ACLY ATP-citrate synthase in Homo sapiens (entries 1 to 288 of 1444)

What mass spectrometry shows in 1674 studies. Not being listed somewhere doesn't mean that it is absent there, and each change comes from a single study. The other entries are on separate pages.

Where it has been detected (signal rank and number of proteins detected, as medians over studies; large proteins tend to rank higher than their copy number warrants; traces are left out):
• cultured breast cell line; no. 11 of 6900 (1 study)
• cervical squamous cell carcinoma cells; no. 22 of 6300 (1 study)
• renal proximal tubular epithelial cells (Homo sapiens with BK polyomavirus); no. 25 of 7500 (1 study)
• renal proximal tubular epithelial cells; no. 28 of 7500 (1 study)
• 293T cells (Homo sapiens with Severe acute respiratory syndrome coronavirus 2); no. 32 of 7600 (1 study)
• THP-1 macrophages (Homo sapiens with Vaccinia virus); no. 33 of 7200 (1 study)
• CHME3 cells; no. 26 of 3800 (1 study)
• A549-hACE2 cells; no. 35 of 6700 (1 study)
• HFFF2 cells (Homo sapiens with Human betaherpesvirus 5); no. 36 of 6800 (1 study)
• A549-hACE2 cells (Homo sapiens with Severe acute respiratory syndrome coronavirus 2); no. 36 of 6700 (1 study)
• brown adipocytes; no. 26 of 3100 (1 study)
• osteoblasts; no. 40 of 7100 (1 study)
• low-grade serous ovarian cancer cells; no. 28 of 3400 (1 study)
• OCI-Ly1 cells; no. 43 of 7900 (1 study)
• fibroblasts (Homo sapiens with human cytomegalovirus); no. 40 of 6600 (1 study)
• HFFF-TERT fibroblasts (Homo sapiens with human cytomegalovirus); no. 38 of 5800 (1 study)
• A549 cells (Homo sapiens with Simian adenovirus Y25 with Severe acute respiratory syndrome coronavirus 2); no. 45 of 6400 (1 study)
• OKF6/TERT1 cells; no. 37 of 4100 (1 study)
• SCC13 cells; no. 38 of 4400 (1 study)
• osteosarcoma cells; no. 49 of 7100 (1 study)
• 92-1 cells; no. 32 of 2900 (1 study)
• HFFF-TERT fibroblasts; no. 49 of 6900 (2 studies, 33 to 65)
• A549 cells (Homo sapiens with Human adenovirus C serotype 5); no. 48 of 5600 (1 study)
• kidney tubular epithelial cells; no. 62 of 9200 (1 study)
• MRC-5 cells (Homo sapiens with Simian adenovirus Y25 with Severe acute respiratory syndrome coronavirus 2); no. 50 of 5900 (1 study)
• HFFF-TERT fibroblasts (Homo sapiens with Vaccinia virus); no. 56 of 6900 (2 studies, 38 to 73)
• GSC456 glioblastoma stem cells; no. 56 of 7000 (1 study)
• JJN-3 cells; no. 62 of 8400 (1 study)
• D283 Med cells; no. 66 of 9600 (1 study)
• HLE-B3 cells; no. 47 of 4600 (1 study)
• prostate cancer organoids; no. 60 of 7100 (1 study)
• HFFF-TERT fibroblasts (Homo sapiens with Human betaherpesvirus 5); no. 60 of 7000 (2 studies, 49 to 72)
• bone marrow stromal stem cells; no. 44 of 3700 (1 study)
• HFFF2 cells; no. 60 of 6700 (1 study)
• MEL202 R625G-DEG cells; no. 66 of 7900 (1 study)
• 1BR3-hTERT cells; no. 64 of 7400 (1 study)
• giant cell tumor of bone cells; no. 63 of 7000 (1 study)
• A549 cells; no. 61 of 6200 (33 studies, middle half 40 to 150)
• A-498 cells; no. 60 of 5300 (2 studies, 44 to 76)
• fibroblasts (Homo sapiens with Murine respirovirus); no. 71 of 7300 (1 study)
• GP2d cells; no. 66 of 6200 (1 study)
• ME-1 cells; no. 66 of 5800 (1 study)
• cancer cell lines; no. 73 of 6900 (2 studies, 60 to 86)
• prostate tumor orthograft (Homo sapiens with Mus musculus); no. 48 of 3000 (1 study)
• Huh7 cells (Homo sapiens with SARS coronavirus); no. 71 of 6500 (1 study)
• pancreatic neuroendocrine neoplasm; no. 74 of 7000 (1 study)
• urothelial cells (Homo sapiens with BK polyomavirus); no. 77 of 7500 (1 study)
• Kasumi-1 cells; no. 61 of 4500 (3 studies, 49 to 140)
• HPNE cells; no. 64 of 4900 (1 study)
• TEX cells; no. 75 of 6800 (1 study)
• SET-2 cells; no. 72 of 5900 (1 study)
• urothelial cells; no. 83 of 7500 (1 study)
• A549 cells (Homo sapiens with Influenza A virus); no. 80 of 7100 (4 studies, 36 to 200)
• A549 cells (Homo sapiens with Influenza B virus); no. 70 of 5300 (1 study)
• mammary epithelial and breast cancer cell lines; no. 63 of 4300 (1 study)
• Ewing sarcoma cells; no. 83 of 7300 (1 study)
• bladder cancer cell lines; no. 68 of 4900 (1 study)
• MCF7 and T47D cells; no. 84 of 7400 (1 study)
• A549 cells (Homo sapiens with Severe acute respiratory syndrome coronavirus 2); no. 64 of 4100 (4 studies, 54 to 130)
• COR-L24 cells; no. 92 of 8500 (1 study)
• HK-2 cells (Homo sapiens with Severe acute respiratory syndrome coronavirus 2); no. 67 of 4300 (1 study)
• pleura; no. 76 of 5500 (1 study)
• SNU-C5 cells (Homo sapiens with Escherichia coli); no. 98 of 9100 (1 study)
• tumor pericytes; no. 77 of 5600 (1 study)
• A549-ACE2 cells (Homo sapiens with Severe acute respiratory syndrome coronavirus 2); no. 78 of 5700 (3 studies, 16 to 120)
• OECM-1 cells; no. 85 of 6700 (1 study)
• iPSC-derived neuronal cells; no. 91 of 7600 (1 study)
• ovarian clear cell carcinoma cells; no. 82 of 6100 (1 study)
• stem cell-derived cerebral organoids; no. 80 of 5600 (1 study)
• SNU-C5 cells; no. 97 of 8000 (1 study)
• A549-ACE2 cells; no. 82 of 5700 (3 studies, 17 to 110)
• MDA-MB-231-LM2 cells; no. 83 of 5600 (1 study)
• placenta barrier model; no. 93 of 7000 (1 study)
• MOLT-4 cells; no. 84 of 5600 (2 studies, 56 to 110)
• U-87 MG cells; no. 81 of 5200 (4 studies, 14 to 250)
• RC-K8 cells; no. 100 of 7800 (1 study)
• ACHN cells; no. 67 of 3400 (1 study)
• UPMM2 cells; no. 63 of 3000 (1 study)
• pancreatic duct-like organoids; no. 84 of 5200 (2 studies, 77 to 90)
• bone marrow mesenchymal stem cells; no. 75 of 4000 (3 studies, 14 to 510)
• Ewing sarcoma xenograft tumors (Homo sapiens with Mus musculus); no. 89 of 5600 (1 study)
• WM239A cells; no. 100 of 7200 (1 study)
• Tig120 fibroblasts; no. 71 of 3500 (1 study)
• pancreatic β-like cell spheroids; no. 59 of 2400 (1 study)
• pericytes; no. 98 of 6500 (1 study)
• 293T cells; no. 90 of 5400 (2 studies, 39 to 140)
• urothelial tumor cells; no. 75 of 3700 (1 study)
• N/TERT keratinocytes; no. 85 of 4700 (1 study)
• UT-7 cells; no. 96 of 5900 (1 study)
• BT-549 cells; no. 97 of 5900 (4 studies, 71 to 380)
• iPSC-derived neural stem cells (Homo sapiens with Zika virus); no. 49 of 1500 (1 study)
• SK-N-BE(2) cells (Homo sapiens with Human alphaherpesvirus 3); no. 95 of 5600 (1 study)
• LM2 cells; no. 110 of 7400 (1 study)
• U1 cells (Homo sapiens with Human immunodeficiency virus 1); no. 100 of 6400 (1 study)
• LS180 cells; no. 130 of 11000 (1 study)
• HCCLM3 cells; no. 99 of 5800 (1 study)
• TIG-3 cells; no. 110 of 6700 (1 study)
• MRC-5 cells; no. 78 of 3500 (3 studies, 55 to 270)
• CD8+ T cell clones; no. 71 of 2800 (1 study)
• NCI-H838 cells; no. 75 of 3100 (1 study)
• iPSC-derived neural cells; no. 120 of 8300 (1 study)
• SUIT-2.028 cells; no. 56 of 1700 (1 study)
• MKL-1 cells (Homo sapiens with Merkel cell polyomavirus); no. 84 of 3900 (1 study)
• liver sinusoidal endothelial cells; no. 110 of 6800 (1 study)
• Expi293F cells; no. 79 of 3400 (1 study)
• RERF-LC-KJ cells; no. 78 of 3300 (1 study)
• SIG-M5 cells; no. 110 of 5800 (1 study)
• SCaBER cells; no. 100 of 5400 (1 study)
• MM6 cells; no. 110 of 5900 (1 study)
• urothelial tumoroids; no. 87 of 3800 (1 study)
• iPSC-derived neural stem cells (Homo sapiens with Dengue virus); no. 55 of 1500 (1 study)
• THP-1 cells (Homo sapiens with Semliki Forest virus); no. 100 of 4900 (1 study)
• pancreatic islets; no. 99 of 4700 (3 studies, 96 to 230)
• podocytes; no. 75 of 2700 (2 studies, 67 to 83)
• LNCaP-abl cells; no. 63 of 1900 (1 study)
• SK-N-BE(2) cells; no. 120 of 6600 (2 studies, 100 to 140)
• NB1 cells; no. 140 of 8300 (2 studies, 28 to 240)
• UPMM3 cells; no. 84 of 3200 (1 study)
• A549-ACE2 cells (Homo sapiens with Severe acute respiratory syndrome-related coronavirus); no. 110 of 5700 (1 study)
• bronchial epithelial cells (Homo sapiens with Severe acute respiratory syndrome coronavirus 2); no. 110 of 5400 (1 study)
• NCH82 cells; no. 76 of 2600 (1 study)
• Mono-Mac-6 cells; no. 120 of 6000 (1 study)
• SGBS preadipocytes; no. 77 of 2600 (1 study)
• dermal lymphatic endothelial cells; no. 100 of 4600 (1 study)
• WI-38 cells; no. 76 of 2500 (1 study)
• bronchial epithelial cells (Homo sapiens with Severe acute respiratory syndrome-related coronavirus); no. 110 of 5400 (1 study)
• UPMD2 cells; no. 86 of 3200 (1 study)
• ML-2 cells; no. 120 of 5800 (1 study)
• HBEC3-KT cells; no. 100 of 4600 (1 study)
• Hs 578T cells; no. 120 of 5600 (2 studies, 70 to 160)
• lymphoblastoid cells; no. 93 of 3600 (2 studies, 85 to 100)
• peripheral blood mononuclear cells; no. 120 of 5900 (5 studies, 41 to 820)
• SK-BR-3 cells; no. 120 of 5600 (3 studies, 18 to 1000)
• TT cells; no. 140 of 8100 (1 study)
• SW1710 cells; no. 81 of 2500 (1 study)
• Huh7 cells (Homo sapiens with MERS coronavirus); no. 130 of 6900 (1 study)
• 3D bone model; no. 94 of 3300 (1 study)
• OCI-AML2 cells; no. 120 of 5200 (2 studies, 76 to 160)
• Panc 10.05 cells; no. 120 of 5500 (1 study)
• SF188 cells; no. 86 of 2800 (1 study)
• AC16 cells (Homo sapiens with Severe acute respiratory syndrome coronavirus 2); no. 110 of 4400 (1 study)
• luminal progenitor cells; no. 130 of 5800 (1 study)
• mesenchymal stem cells; no. 120 of 4800 (4 studies, 57 to 560)
• H9 embryonic stem cells; no. 110 of 4600 (1 study)
• B cells; no. 90 of 2900 (3 studies, 86 to 1100)
• SNU-423 cells; no. 140 of 6600 (1 study)
• PL-21 cells; no. 130 of 5700 (1 study)
• mesangial cells; no. 140 of 6800 (1 study)
• Patu-T cells; no. 90 of 2800 (1 study)
• CHP-212 cells; no. 75 of 1900 (1 study)
• PNT1A cells; no. 130 of 5300 (1 study)
• RMG-1 cells; no. 88 of 2500 (1 study)
• WM-266-4 cells; no. 87 of 2500 (1 study)
• MDA-MB-468 cells; no. 130 of 5600 (5 studies, 41 to 200)
• trophectoderm stem cells; no. 97 of 3000 (1 study)
• bronchial epithelial cells; no. 110 of 3700 (3 studies, 110 to 510)
• 1321N1 cells; no. 180 of 11000 (1 study)
• RS4;11 cells; no. 140 of 5800 (1 study)
• SKOV3-IP1 cells; no. 140 of 6300 (1 study)
• OCI-AML3 cells; no. 120 of 4300 (3 studies, 97 to 350)
• BJ-5ta cells; no. 140 of 6400 (1 study)
• valve interstitial cells; no. 160 of 7600 (1 study)
• C1R cells; no. 86 of 2200 (1 study)
• H4 cells; no. 130 of 5100 (1 study)
• embryoid bodies; no. 160 of 7200 (1 study)
• dermal microvascular endothelial cells; no. 150 of 6700 (2 studies, 62 to 240)
• brain microvascular endothelial cells; no. 130 of 4900 (5 studies, 110 to 420)
• WPMY-1 cells; no. 100 of 3100 (1 study)
• BJ fibroblasts; no. 93 of 2500 (1 study)
• SK-N-SH cells (Homo sapiens with Severe acute respiratory syndrome coronavirus 2); no. 130 of 4600 (1 study)
• lentoid bodies; no. 180 of 8700 (1 study)
• cartilage chondrocytes; no. 100 of 3100 (1 study)
• cultured cancer cells; no. 170 of 8300 (1 study)
• KG-1 cells; no. 150 of 6000 (1 study)
• pericytes (Homo sapiens with Human immunodeficiency virus 1 with Severe acute respiratory syndrome coronavirus 2); no. 150 of 6500 (1 study)
• iPSC-derived neural stem cells; no. 74 of 1500 (1 study)
• melanoma; no. 160 of 7300 (3 studies, 100 to 900)
• intestinal epithelial cell monolayers; no. 140 of 5500 (1 study)
• SeAx cells; no. 110 of 3500 (1 study)
• RPTEC/TERT1 cells; no. 110 of 3300 (2 studies, 110 to 120)
• intervertebral disc (Homo sapiens with Mycobacterium tuberculosis); no. 74 of 1400 (1 study)
• KBM-7 cells; no. 170 of 7500 (1 study)
• hepatic stellate cells; no. 160 of 6400 (1 study)
• Huh7 cells (Homo sapiens with Severe acute respiratory syndrome coronavirus 2); no. 160 of 5900 (2 studies, 71 to 240)
• SW1990 cells; no. 170 of 7000 (1 study)
• LX-2 cells; no. 180 of 7300 (2 studies, 95 to 260)
• KMS-34 cells; no. 140 of 4700 (1 study)
• Caco-2 cells (Homo sapiens with Severe acute respiratory syndrome coronavirus 2); no. 150 of 5100 (4 studies, 48 to 230)
• SW480 and SW620 cells; no. 120 of 3700 (1 study)
• 22Rv1 cells; no. 150 of 5100 (9 studies, middle half 110 to 370)
• WaGa cells (Homo sapiens with Merkel cell polyomavirus); no. 140 of 4200 (1 study)
• HCC38 cells; no. 65 of 960 (1 study)
• GAMG cells; no. 180 of 7000 (2 studies, 170 to 190)
• induced pluripotent stem cells; no. 180 of 7000 (20 studies, middle half 120 to 290)
• iPSC-derived neurons; no. 170 of 6800 (6 studies, 78 to 350)
• MAST109 cells; no. 200 of 8700 (1 study)
• NCI-H1568 cells; no. 180 of 7200 (1 study)
• RD cells (Homo sapiens with Enterovirus A71); no. 110 of 2600 (1 study)
• PSN1 cells; no. 200 of 8900 (1 study)
• HEL92.1.7 cells; no. 160 of 5800 (1 study)
• LS1034 cells; no. 190 of 7900 (1 study)
• LUHMES cells; no. 150 of 4700 (2 studies, 42 to 260)
• HFF-1 cells (Homo sapiens with Human betaherpesvirus 5); no. 150 of 5100 (1 study)
• PLB-985 cells; no. 170 of 5900 (1 study)
• organotypic epidermis; no. 180 of 6700 (1 study)
• metastatic tumor; no. 100 of 2100 (1 study)
• U251 cells; no. 160 of 5400 (3 studies, 86 to 230)
• iPSC-derived astrocytes (Homo sapiens with JC polyomavirus); no. 190 of 7600 (1 study)
• dental pulp stem cells; no. 150 of 4400 (1 study)
• 2102Ep cells; no. 130 of 3200 (1 study)
• lung airway cells; no. 87 of 1500 (1 study)
• Flp-In 293 cells; no. 200 of 7700 (1 study)
• SW1463 cells; no. 210 of 8600 (1 study)
• C-28/I2 cells; no. 140 of 3800 (1 study)
• RPE1 cells; no. 120 of 3000 (6 studies, 76 to 170)
• SKM-1 cells; no. 180 of 6000 (1 study)
• Burkitt lymphoma tumor; no. 160 of 4900 (1 study)
• 786-O cells; no. 92 of 1600 (3 studies, 50 to 160)
• THP-1 cells; no. 150 of 4400 (20 studies, middle half 130 to 260)
• KM12L4a cells; no. 170 of 5600 (1 study)
• Merkel cell carcinoma xenograft tumor (Homo sapiens with Mus musculus); no. 240 of 11000 (1 study)
• DKFZ-BT40 cells; no. 170 of 5600 (1 study)
• OCI-AML5 cells; no. 180 of 5900 (1 study)
• HEK293T cells; no. 170 of 5200 (47 studies, middle half 87 to 230)
• medulloblastoma; no. 200 of 7700 (2 studies, 190 to 210)
• CD34+ hematopoietic stem/progenitor cells; no. 190 of 7000 (1 study)
• cholangiocytes; no. 200 of 7500 (1 study)
• K029A cells; no. 190 of 6600 (1 study)
• Huh7 cells; no. 190 of 6500 (14 studies, middle half 88 to 400)
• pericytes (Homo sapiens with Severe acute respiratory syndrome coronavirus 2); no. 190 of 6500 (1 study)
• U937 cells; no. 170 of 5400 (6 studies, 57 to 340)
• HEK293T cells (Homo sapiens with Severe acute respiratory syndrome coronavirus 2); no. 170 of 5200 (1 study)
• UM-UC-3 cells; no. 150 of 4100 (2 studies, 120 to 190)
• EOL-1 cells; no. 180 of 5900 (1 study)
• MDA-MB-231 cells; no. 160 of 4100 (40 studies, middle half 110 to 300)
• medulloblastoma tumor; no. 220 of 8300 (1 study)
• fibroblasts (Homo sapiens with Human betaherpesvirus 5); no. 200 of 6900 (1 study)
• Ramos cells; no. 160 of 4500 (5 studies, 49 to 220)
• intervertebral disc; no. 92 of 1400 (1 study)
• endometrial stromal cells; no. 88 of 1300 (1 study)
• HEK293 Flp-In cells; no. 230 of 8400 (1 study)
• Caki-1 cells; no. 120 of 2200 (3 studies, 120 to 170)
• Mast97 cells; no. 230 of 8700 (1 study)
• intestinal organoid monolayers (Homo sapiens with microbial community); no. 200 of 6300 (1 study)
• NB4 cells; no. 170 of 4900 (2 studies, 120 to 220)
• HCT116 cells; no. 180 of 5100 (34 studies, middle half 120 to 270)
• PeTa cells; no. 150 of 3700 (1 study)
• fibroblasts; no. 190 of 5700 (6 studies, 72 to 440)
• Calu-3 cells (Homo sapiens with Severe acute respiratory syndrome coronavirus 2); no. 220 of 7400 (4 studies, 110 to 400)
• HUVEC-CS cells; no. 190 of 5900 (1 study)
• glioma stem cells; no. 210 of 7000 (3 studies, 140 to 1100)
• QBI-293 cells; no. 210 of 7000 (1 study)
• DU145 cells; no. 200 of 6200 (2 studies, 150 to 250)
• skin-derived mast cells; no. 160 of 4100 (1 study)
• foreskin fibroblasts; no. 140 of 3000 (3 studies, 83 to 180)
• NCI-H2030 cells; no. 190 of 5600 (2 studies)
• SK-HEP-1 cells; no. 160 of 3600 (1 study)
• ACH-3P cells; no. 130 of 2600 (1 study)
• triple-negative breast cancer cells; no. 120 of 2300 (1 study)
• THP-1 macrophages; no. 160 of 4000 (10 studies, middle half 100 to 380)
• ARPE-19 cells; no. 210 of 6600 (2 studies, 87 to 330)
• VM-Cub-1 cells; no. 130 of 2400 (1 study)
• enteroids; no. 210 of 6300 (1 study)
• KG-1a cells; no. 200 of 6000 (1 study)
• oocytes; no. 120 of 1900 (1 study)
• meibomian gland carcinoma cells; no. 160 of 3800 (1 study)
• LOUCY cells; no. 160 of 3600 (1 study)
• T47D cells; no. 170 of 4300 (8 studies, middle half 64 to 280)
• DKFZ-BT66 cells; no. 200 of 5700 (1 study)
• NCM460 cells; no. 98 of 1300 (1 study)
• lung microvascular endothelial cells; no. 180 of 4600 (1 study)
• Hep3B2.1-7 cells; no. 220 of 6600 (1 study)
• DLD-1 cells; no. 170 of 3800 (9 studies, middle half 140 to 270)
• HUVEC; no. 210 of 6000 (7 studies, 91 to 420)
• H4 neuroglioma cells; no. 160 of 3500 (1 study)
• hTERT RPE-1 cells; no. 230 of 7100 (3 studies, 52 to 300)
• gastric cancer cell lines; no. 240 of 7500 (1 study)
• H1792 cells; no. 150 of 2900 (1 study)
• myoblasts (Homo sapiens with Zika virus); no. 160 of 3300 (1 study)
• bone marrow stromal cells; no. 150 of 2800 (2 studies, 100 to 190)
• DAOY cells; no. 210 of 5900 (2 studies, 210 to 220)
• PEER cells; no. 160 of 3400 (1 study)
• embryonic stem cells; no. 230 of 7100 (6 studies, 64 to 840)
• lymphoma cell lines; no. 260 of 9100 (1 study)
• HT-1080 cells; no. 190 of 4600 (4 studies, 74 to 490)
• RPMI-8226 cells; no. 190 of 4900 (3 studies, 120 to 250)
• LM3 cells; no. 200 of 5300 (1 study)
• RKO cells; no. 200 of 5200 (9 studies, middle half 160 to 250)